MSN (Moesin) in Equus caballus

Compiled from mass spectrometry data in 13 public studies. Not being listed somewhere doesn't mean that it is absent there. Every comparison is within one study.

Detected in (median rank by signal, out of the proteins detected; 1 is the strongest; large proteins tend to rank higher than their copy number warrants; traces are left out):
- myofibroblasts [rank 24 of 3200 (1 study)]
- endometrium [rank 44 of 2000 (1 study)]
- right ventricle [rank 180 of 4600 (1 study)]
- deep digital flexor tendon [rank 210 of 3900 (1 study)]
- superficial digital flexor tendon [rank 230 of 4600 (1 study)]
- right atrium [rank 220 of 3900 (2 studies, 160 to 280)]
- common digital extensor tendon [rank 220 of 3800 (1 study)]
- left ventricle [rank 240 of 3600 (2 studies, 180 to 300)]
- left atrium [rank 270 of 3100 (3 studies, 160 to 300)]
- dental pulp [rank 180 of 880 (1 study)]
- articular cartilage [rank 440 of 3000 (1 study)]
- synovial fluid [rank 200 of 420 (2 studies, 110 to 290)]
- uterine fluid [rank 190 of 360 (1 study)]

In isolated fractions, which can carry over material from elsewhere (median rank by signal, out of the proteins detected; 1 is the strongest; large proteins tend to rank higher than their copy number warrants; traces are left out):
- superficial digital flexor tendon, interfascicular matrix [rank 42 of 370 (1 study)]
- co-culture, culture medium [rank 55 of 600 (1 study)]
- endometrial mesenchymal stem cells, culture medium [rank 40 of 230 (1 study)]
- myofibroblasts, culture medium [rank 71 of 610 (1 study)]
- blood plasma, depleted of abundant proteins [rank 160 of 930 (1 study)]